== ggaA (Minor teichoic acid biosynthesis protein GgaA) in Bacillus subtilis ==

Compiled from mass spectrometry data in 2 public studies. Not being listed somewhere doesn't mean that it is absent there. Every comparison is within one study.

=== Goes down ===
Bacillus subtilis PY79 wild-type cells; 3% ethanol (60 min) vs untreated: quantified only in WT untreated (n=3)
Bacillus subtilis PY79 cells with clean deletion of rsbRA-rsbS and all other stressosome components; 3% ethanol (60 min) vs untreated, in stressosome deletion strain: quantified only in Deletion untreated (n=3)
pellicle biofilm of Bacillus subtilis NCIB 3610; 32 h vs 8 h of biofilm growth: 1.9x (n=3)